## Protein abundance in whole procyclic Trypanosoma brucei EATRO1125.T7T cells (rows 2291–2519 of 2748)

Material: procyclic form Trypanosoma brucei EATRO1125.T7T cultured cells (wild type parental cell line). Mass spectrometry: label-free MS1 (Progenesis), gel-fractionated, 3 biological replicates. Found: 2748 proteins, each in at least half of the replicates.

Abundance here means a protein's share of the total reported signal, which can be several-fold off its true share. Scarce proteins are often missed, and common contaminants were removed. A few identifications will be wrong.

Id	Description	Amount (ppm)	Seen in
Tb927.6.1810:mRNA-p1	Alpha/beta hydrolase family, putative	4.7	3/3
Tb927.11.15800:mRNA-p1	Cytokinesis initiation factor 1	4.7	3/3
Tb927.8.7670:mRNA-p1	amino acid transporter, putative	4.7	3/3
Tb927.7.6800:mRNA-p1	LSU ribosomal protein, mitochondrial, putative	4.7	3/3
Tb927.10.11780:mRNA-p1	hypothetical protein, conserved	4.7	3/3
Tb927.10.15430:mRNA-p1	Ankyrin repeats (3 copies), putative	4.6	3/3
Tb927.3.5400:mRNA-p1	serine/threonine protein kinase RIO1, putative	4.6	3/3
Tb927.11.16230:mRNA-p1	hypothetical protein, conserved	4.6	3/3
Tb927.9.8210:mRNA-p1	Peptide deformylase 2	4.6	3/3
Tb927.7.580:mRNA-p1	GTP-binding protein, putative	4.6	3/3
Tb927.5.3240:mRNA-p1	hypothetical protein, conserved	4.6	3/3
Tb927.5.3410:mRNA-p1	Mitochondrial ribosomal protein L9	4.6	3/3
Tb927.3.5250:mRNA-p1	Zinc finger CCCH domain-containing protein 8	4.6	3/3
Tb927.8.2490:mRNA-p1	SET domain containing protein, putative	4.6	3/3
Tb927.7.5920:mRNA-p1	mercaptopyruvate sulfurtransferase, putative	4.6	3/3
Tb927.5.920:mRNA-p1	rhodanese-like domain containing protein, putative	4.5	3/3
Tb927.8.7510:mRNA-p1	p-nitrophenylphosphatase, putative	4.5	3/3
Tb927.9.2110:mRNA-p1	hypothetical protein, conserved	4.5	3/3
Tb927.4.100:pseudogenic_transcript-p1	retrotransposon hot spot protein 1 (RHS1), interrupted	4.5	3/3
Tb927.11.10860:mRNA-p1	20S-pre-rRNA D-site endonuclease NOB1	4.5	3/3
Tb927.9.5260:mRNA-p1	ERAD-associated E3 ubiquitin-protein ligase HRD1, putative	4.5	3/3
Tb927.11.9790:mRNA-p1	calmodulin, putative	4.4	3/3
Tb927.11.16810:mRNA-p1	dynein light intermediate chain D1bLIC, putative	4.4	3/3
Tb927.10.7380:mRNA-p1	LSU ribosomal protein, mitochondrial, putative	4.4	3/3
Tb927.7.700:mRNA-p1	Nucleolar protein 74	4.3	3/3
Tb927.11.9880:mRNA-p1	Protein of unknown function (DUF2009), putative	4.3	3/3
Tb927.7.3070:mRNA-p1	UAA transporter family, putative	4.2	3/3
Tb927.9.1440:mRNA-p1	Paraquat-inducible protein A, putative	4.2	3/3
Tb927.10.14800:mRNA-p1	mitogen-activated protein kinase 9, putative	4.2	3/3
Tb927.8.4290:mRNA-p1	Ribosome biogenesis protein Nop16, putative	4.2	3/3
Tb927.5.2660:mRNA-p1	NUC130/3NT domain/SDA1, putative	4.2	3/3
Tb927.7.5480:mRNA-p1	dihydrofolate reductase-thymidylate synthase	4.2	3/3
Tb927.8.6410:mRNA-p1	beta-ketoacyl-ACP reductase 3, putative	4.2	3/3
Tb927.11.13730:mRNA-p1	ornithine decarboxylase	4.2	3/3
Tb927.6.1840:mRNA-p1	Diacylglycerol kinase catalytic domain containing protein, putative	4.1	3/3
Tb927.10.2060:mRNA-p1	hypothetical protein, conserved	4.1	3/3
Tb927.11.2790:mRNA-p1	Solute carrier (proton/amino acid symporter), TRAMD3 or PAT1, putative	4.1	3/3
Tb927.11.2380:mRNA-p1	phosphoglycerate kinase, putative	4.1	3/3
Tb927.4.4340:mRNA-p1	Domain of unknown function (DUF4498), putative	4.1	3/3
Tb927.11.4380:mRNA-p1	ATP-dependent RNA helicase, putative	4.1	3/3
Tb927.3.5420:mRNA-p1	protein transport protein Sec24	4.1	3/3
Tb927.11.10340:mRNA-p1	Serine/threonine-protein phosphatase PGAM5, mitochondrial, putative	4.1	3/3
Tb927.11.2530:mRNA-p1	Mitochondrial SSU ribosomal protein, putative	4.1	3/3
Tb927.4.5190:mRNA-p1	hypothetical protein, conserved	4.1	3/3
Tb927.4.2200:mRNA-p1	Sec7 domain containing protein, putative	4	3/3
Tb927.4.4060:mRNA-p1	hypothetical protein, conserved	4	3/3
Tb927.10.11160:mRNA-p1	NFU2 iron-sulfur cluster scaffold homolog, mitochondrial	4	3/3
Tb927.10.2700:mRNA-p1	predicted WD40 repeat protein	4	3/3
Tb11.1370	Uncharacterized protein	4	3/3
Tb927.7.3770:mRNA-p1	Bifunctional NAD(P)H-hydrate repair enzyme	4	3/3
Tb927.7.6460.2:mRNA-p1	Defective in exine formation 1 homolog, putative	4	3/3
Tb927.10.5920:mRNA-p1	hypothetical protein, conserved	4	3/3
Tb927.3.1740:mRNA-p1	hypothetical protein, conserved	4	3/3
Tb927.10.7910:mRNA-p1	RNA editing complex protein, putative	4	3/3
Tb11.v5.0580.1-p1	delta-6 fatty acid desaturase, putative	3.9	3/3
Tb927.11.7330:mRNA-p1	hypothetical protein, conserved	3.9	3/3
Tb927.11.14910:mRNA-p1	protein phosphatase 2C, putative	3.9	3/3
Tb11.v5.0839.1-p1	retrotransposon hot spot (RHS) protein, putative	3.9	3/3
Tb927.11.1260:mRNA-p1	copper-transporting ATPase-like protein, putative	3.9	3/3
Tb927.10.5200:mRNA-p1	hypothetical protein, conserved	3.9	3/3
Tb927.11.3190.1:mRNA-p1	hypothetical protein, conserved	3.9	3/3
Tb927.2.1820:mRNA-p1	CAMK/CAMKL family protein kinase, putative	3.9	3/3
Tb927.11.6830:mRNA-p1	Domain of unknown function(DUF2779), putative	3.9	3/3
Tb927.11.1130:mRNA-p1	calpain-like cysteine peptidase, putative	3.9	3/3
Tb927.7.4310:mRNA-p1	pyridine nucleotide-disulphide oxidoreductase, putative	3.9	3/3
Tb927.10.7790:mRNA-p1	ubiquitin fusion degradation protein, putative	3.9	3/3
Tb927.10.7450:mRNA-p1	Ribosomal RNA processing protein 41A	3.9	3/3
Tb927.10.8890:mRNA-p1	kinetoplast DNA-associated protein, putative	3.8	3/3
Tb927.11.10020:mRNA-p1	short-chain dehydrogenase, putative	3.8	3/3
Tb927.8.5170:mRNA-p1	hypothetical protein, conserved	3.8	3/3
Tb927.10.13250:mRNA-p1	hypothetical protein, conserved	3.8	3/3
Tb927.11.12240:mRNA-p1	cysteine peptidase, Clan CA, family C19, putative	3.8	3/3
Tb927.4.1610:mRNA-p1	Tripartite attachment complex 40	3.8	3/3
Tb927.2.4130:mRNA-p1	enoyl-CoA hydratase/Enoyl-CoA isomerase/3-hydroxyacyl-CoA dehydrogenase, putative	3.8	3/3
Tb11.02.5105	Present in the outer mitochondrial membrane proteome 15	3.8	3/3
Tb927.2.2860:mRNA-p1	hypothetical protein, conserved	3.8	3/3
Tb927.10.7740:mRNA-p1	protein transport protein SEC23	3.8	3/3
Tb927.7.7300:mRNA-p1	ATP-dependent DEAD/H RNA helicase, putative	3.7	3/3
Tb927.10.850:mRNA-p1	hook complex protein, conserved	3.7	3/3
Tb927.6.3510:mRNA-p1	tRNA modification enzyme, putative	3.7	3/3
Tb927.4.2670:mRNA-p1	pyroglutamyl-peptidase I, putative	3.7	3/3
Tb927.9.5490:mRNA-p1	cation transporter, putative	3.7	3/3
Tb927.8.4930:mRNA-p1	hypothetical protein, conserved	3.7	3/3
Tb927.2.5970:mRNA-p1	hypothetical protein, conserved	3.6	3/3
Tb927.5.1150:mRNA-p1	RNA helicase Prp43	3.6	3/3
Tb927.10.9330:mRNA-p1	hypothetical protein, conserved	3.6	3/3
Tb927.9.2600:mRNA-p1	hypothetical protein, conserved	3.6	3/3
Tb927.3.4020:mRNA-p1	phosphatidylinositol 4-kinase alpha, putative	3.6	3/3
Tb927.10.3770:mRNA-p1	predicted TPR repeat protein	3.6	3/3
Tb927.3.2080:mRNA-p1	hypothetical protein, conserved	3.6	3/3
Tb927.2.2940:mRNA-p1	MICOS complex subunit 32	3.6	3/3
Tb927.7.1630	Uncharacterized protein	3.6	3/3
Tb927.11.5040:mRNA-p1	leucine-rich repeat protein (LRRP), putative	3.6	3/3
Tb927.3.5540:mRNA-p1	dynein intermediate chain WDRD34, putative	3.6	3/3
Tb927.11.4190:mRNA-p1	Metallopeptidase family M24, putative	3.6	3/3
Tb927.7.6610:mRNA-p1	hypothetical protein, conserved	3.5	3/3
Tb927.8.5960:mRNA-p1	hypothetical protein, conserved	3.5	3/3
Tb927.11.9780:mRNA-p1	Nucleoporin NUP119	3.5	3/3
Tb11.v5.0746.1-p1	tatD related deoxyribonuclease, putative	3.5	3/3
Tb927.11.5150:mRNA-p1	hypothetical protein, conserved	3.5	3/3
Tb927.11.2940:mRNA-p1	hypothetical protein, conserved	3.5	3/3
Tb927.10.4010:mRNA-p1	hypothetical protein, conserved	3.5	3/3
Tb927.8.2550:mRNA-p1	mitochondrial DNA primase	3.5	3/3
Tb927.10.8650:mRNA-p1	ran binding protein, putative	3.5	3/3
Tb927.8.6330:mRNA-p1	WD domain, G-beta repeat/PFU (PLAA family ubiquitin binding), putative	3.5	3/3
Tb927.7.5290:mRNA-p1	hypothetical protein, conserved	3.5	3/3
Tb927.10.870:mRNA-p1	Furrow 1 protein	3.4	3/3
Tb927.7.2080:mRNA-p1	cap guanylyltransferase-methyltransferase 1	3.4	3/3
Tb927.5.3050:mRNA-p1	poly(adp-ribose) polymerase	3.4	3/3
Tb927.3.1730:mRNA-p1	hypothetical protein, conserved	3.4	3/3
Tb927.8.920:mRNA-p1	ubiquitin-conjugating enzyme E2, putative	3.4	3/3
Tb927.3.950:mRNA-p1	2OG-Fe(II) oxygenase superfamily, putative	3.3	3/3
Tb927.10.13330:mRNA-p1	paraflagellar rod component, putative	3.3	3/3
Tb927.10.15640:mRNA-p1	WD domain, G-beta repeat, putative	3.3	3/3
Tb927.3.2860:mRNA-p1	hypothetical protein, conserved	3.3	3/3
Tb927.7.1200:mRNA-p1	Protein of unknown function (DUF525), putative	3.3	3/3
Tb927.9.1560:mRNA-p1	DnaJ domain containing protein, putative	3.3	3/3
Tb927.10.13970:mRNA-p1	uracil-DNA glycosylase, putative	3.3	3/3
Tb927.9.10680:mRNA-p1	RNA polymerase III RPC4, putative	3.3	3/3
Tb927.10.3310:mRNA-p1	Component of motile flagella 76b	3.2	3/3
Tb927.10.12130:mRNA-p1	Ubiquitin family, putative	3.2	3/3
Tb927.4.3150:mRNA-p1	hypothetical protein, conserved	3.2	3/3
Tb927.9.7540:mRNA-p1	cysteine peptidase, Clan CA, family C2, putative	3.2	3/3
Tb927.10.2720:mRNA-p1	hypothetical protein, conserved	3.2	3/3
Tb927.2.1170:mRNA-p1	retrotransposon hot spot protein 5 (RHS5), putative	3.2	3/3
Tb927.5.3600.2:mRNA-p1	ATP-dependent DEAD/H RNA helicase, putative	3.2	3/3
Tb927.4.4160:mRNA-p1	RNA editing mediator complex protein 5	3.2	3/3
Tb927.11.10040:mRNA-p1	hypothetical protein, conserved	3.2	3/3
Tb927.6.670:mRNA-p1	exosome complex component RRP45	3.2	3/3
Tb927.7.2070:mRNA-p1	heat shock protein DNAJ, putative	3.1	3/3
Tb927.6.1200:mRNA-p1	Polyadenylation mediator complex protein PAMC2, putative	3.1	3/3
Tb927.11.7240:mRNA-p1	nexin-dynein regulatory complex 2	3.1	3/3
Tb927.9.11900:mRNA-p1	acyl transferase-like protein	3.1	3/3
Tb927.10.10310:mRNA-p1	hypothetical protein, conserved	3.1	3/3
Tb927.10.13830:mRNA-p1	chaperone protein DnaJ, putative	3.1	3/3
Tb927.11.15850:mRNA-p1	kinteoplast poly(A) polymerase complex 1 subunit	3.1	3/3
Tb927.9.6510:mRNA-p1	Mitochondrial SSU ribosomal protein, putative	3.1	3/3
Tb927.8.7600:mRNA-p1	amino acid transporter, putative	3.1	3/3
Tb927.10.1730:mRNA-p1	Polyadenylation mediator complex protein PAMC3, putative	3.1	3/3
Tb927.4.1040:mRNA-p1	hypothetical protein, conserved	3.1	3/3
Tb927.4.4570:mRNA-p1	hypothetical protein, conserved	3	3/3
TB927.1.1400	Overproducer of inositol protein 10 homolog, putative	3	3/3
Tb927.7.5310:mRNA-p1	YEATS family, putative	3	3/3
Tb927.7.3090:mRNA-p1	Galactose oxidase, central domain containing protein, putative	3	3/3
Tb927.9.5440:mRNA-p1	actin, putative	3	3/3
Tb927.3.620:mRNA-p1	ATP-dependent DEAD/H RNA helicase, putative	3	3/3
Tb927.3.2680:mRNA-p1	Ubiquitin-like domain containing protein, putative	3	3/3
Tb927.8.5560:mRNA-p1	NADH dehydrogenase (ubiquinone) 1 beta subcomplex subunit, putative	3	3/3
Tb927.10.3820:mRNA-p1	hypothetical protein, conserved	3	3/3
Tb927.10.12810:mRNA-p1	cholinephosphate cytidylyltransferase A, putative	3	3/3
Tb927.8.8170:mRNA-p1	RNA editing mediator complex protein 5	2.9	3/3
Tb927.6.3310:mRNA-p1	cysteine peptidase, Clan CA, family C2, putative	2.9	3/3
Tb927.11.6820:mRNA-p1	hypothetical protein, conserved	2.9	3/3
Tb927.10.8920:mRNA-p1	ras-like small GTPase, putative	2.9	3/3
Tb927.11.8140:mRNA-p1	ER lumen retaining receptor protein, putative	2.9	3/3
Tb927.1.1380	serine/threonine protein phosphatase 2A regulatory subunit, putative	2.9	3/3
Tb927.11.1070:mRNA-p1	glycosomal transporter (GAT3), putative	2.9	3/3
Tb927.6.1330:mRNA-p1	Trypanosomal VSG domain containing protein, putative	2.9	3/3
Tb927.10.5870:mRNA-p1	Flagellum attachment zone protein 25	2.9	3/3
Tb927.9.8180:mRNA-p1	hypothetical protein, conserved	2.8	3/3
Tb927.11.10200:mRNA-p1	hypothetical protein, conserved	2.8	3/3
Tb927.8.3910:mRNA-p1	thymidylate kinase, putative	2.8	3/3
Tb927.11.1410:mRNA-p1	class I transcription factor A, subunit 3	2.8	3/3
Tb927.11.6570:mRNA-p1	Nodulin-like, putative	2.8	3/3
Tb927.10.9640:mRNA-p1	hypothetical protein, conserved	2.8	3/3
Tb927.7.3700:mRNA-p1	hypothetical protein, conserved	2.8	3/3
Tb927.7.4330:mRNA-p1	Iguana/Dzip1-like DAZ-interacting protein N-terminal, putative	2.8	3/3
Tb927.5.2100:mRNA-p1	RNA-binding protein, putative	2.8	3/3
Tb927.9.6350:mRNA-p1	inositol-1(or 4)-monophosphatase, putative	2.8	3/3
Tb927.3.5500:mRNA-p1	DNA-directed RNA polymerase II subunit 3, putative	2.8	3/3
Tb927.10.12620:mRNA-p1	Protein of unknown function (DUF3648), putative	2.8	3/3
Tb927.11.5900:mRNA-p1	hypothetical protein, conserved	2.7	3/3
Tb927.9.2060:mRNA-p1	ADP-ribosylation factor family, putative	2.7	3/3
Tb927.10.1140:mRNA-p1	epsilon tubulin	2.7	3/3
Tb927.11.8390:mRNA-p1	hypothetical protein, conserved	2.7	3/3
Tb927.10.10700:mRNA-p1	splicing factor Prp31	2.7	3/3
Tb927.9.3590:mRNA-p1	monothiol glutaredoxin, putative	2.7	3/3
Tb927.10.9720:mRNA-p1	RNA-editing-associated protein 1	2.7	3/3
Tb927.9.4900:mRNA-p1	condensin subunit 1, putative	2.7	3/3
Tb927.5.2500:mRNA-p1	hypothetical protein, conserved	2.7	3/3
Tb927.8.3950:mRNA-p1	hypothetical protein, conserved	2.7	3/3
Tb927.6.1220:mRNA-p1	hypothetical protein, conserved	2.6	3/3
Tb927.10.15660:mRNA-p1	hypothetical protein, conserved	2.6	3/3
Tb927.3.4000:mRNA-p1	clathrin coat assembly protein ap19, putative	2.6	3/3
Tb927.10.8640:mRNA-p1	Galactose oxidase, central domain containing protein, putative	2.6	3/3
Tb927.4.4950:mRNA-p1	Nucleolar protein 61	2.6	3/3
Tb927.9.1680:mRNA-p1	Lys-63-specific deubiquitinase BRCC36, putative	2.6	2/3
Tb927.11.11435:mRNA-p1	dynein light chain type 1, putative	2.6	3/3
Tb927.2.1260:pseudogenic_transcript-p1	expression site-associated gene 4 (ESAG4), degenerate	2.6	3/3
Tb927.11.1290:mRNA-p1	hypothetical protein, conserved	2.6	3/3
Tb11.1810b.1-p1	retrotransposon hot spot protein (RHS, pseudogene), putative	2.6	3/3
Tb927.11.5430:mRNA-p1	DNA repair and recombination protein RAD54, putative	2.5	3/3
Tb927.8.2260:mRNA-p1	Present in the outer mitochondrial membrane proteome 39-2	2.5	3/3
Tb927.4.2250:mRNA-p1	hypothetical protein, conserved	2.5	2/3
Tb927.7.5750:mRNA-p1	Anaphase promoting complex-associated Protein AP2	2.5	3/3
Tb927.11.10090:mRNA-p1	hypothetical protein, conserved	2.5	3/3
Tb927.11.16750:mRNA-p1	hypothetical protein, conserved	2.5	3/3
Tb927.8.7490:mRNA-p1	symplekin	2.5	3/3
Tb927.11.4280:mRNA-p1	hypothetical protein, conserved	2.5	3/3
Tb927.7.2440:mRNA-p1	pyrroline-5-carboxylate reductase, putative	2.5	3/3
Tb927.9.12500:mRNA-p1	Present in the outer mitochondrial membrane proteome 7	2.5	3/3
Tb927.7.6900:mRNA-p1	Sister chromatid cohesion protein 1	2.5	3/3
Tb927.2.5150:mRNA-p1	TPR-repeat protein, putative	2.5	3/3
Tb927.11.5420:mRNA-p1	hypothetical protein, conserved	2.5	3/3
Tb927.5.1510:mRNA-p1	Mitochondrial SSU ribosomal protein, putative	2.5	3/3
Tb927.11.10130:mRNA-p1	hypothetical protein, conserved	2.5	3/3
TB927.1.4680	Kinetochore interacting protein 6	2.5	3/3
Tb927.1.330:pseudogenic_transcript-p1	retrotransposon hot spot protein (RHS, pseudogene), putative	2.5	3/3
Tb927.10.8850:mRNA-p1	A distinct subfamily of CDD/CDA-like deaminases, putative	2.5	3/3
Tb11.v5.0366.1-p1	hypothetical protein, conserved	2.4	3/3
Tb927.11.16860:mRNA-p1	Guide RNA binding complex protein 3	2.4	3/3
Tb927.4.4670:mRNA-p1	MYND finger, putative	2.4	3/3
Tb927.11.10260:mRNA-p1	hypothetical protein, conserved	2.4	3/3
Tb927.9.2240:mRNA-p1	Pseudokinase, putative	2.4	3/3
Tb927.9.4000:mRNA-p1	hypothetical protein, conserved	2.4	3/3
Tb927.3.3830:mRNA-p1	hypothetical protein, conserved	2.4	3/3
Tb927.10.9020:mRNA-p1	Gcd10p family, putative	2.4	3/3
Tb927.10.14360:mRNA-p1	U2 small nuclear ribonucleoprotein 40K	2.4	3/3
Tb927.11.3940:mRNA-p1	hypothetical protein, conserved	2.4	3/3
Tb927.11.8990:mRNA-p1	cation transporter, putative	2.4	3/3
Tb927.11.9240:mRNA-p1	hypothetical protein, conserved	2.3	3/3
Tb11.0350	Uncharacterized protein	2.3	3/3
TB927.1.3010	mRNA processing protein, putative	2.3	3/3
Tb927.7.5530:mRNA-p1	hypothetical protein, conserved	2.3	3/3
Tb927.6.890:mRNA-p1	hypothetical protein, conserved	2.3	3/3
Tb927.10.13600:mRNA-p1	hypothetical protein, conserved	2.3	3/3
Tb927.10.4220:mRNA-p1	hypothetical protein, conserved	2.3	3/3
Tb927.9.8540:mRNA-p1	Voltage-gated Chloride channel Like 1	2.3	3/3
Tb927.9.3370:mRNA-p1	thioredoxin	2.3	3/3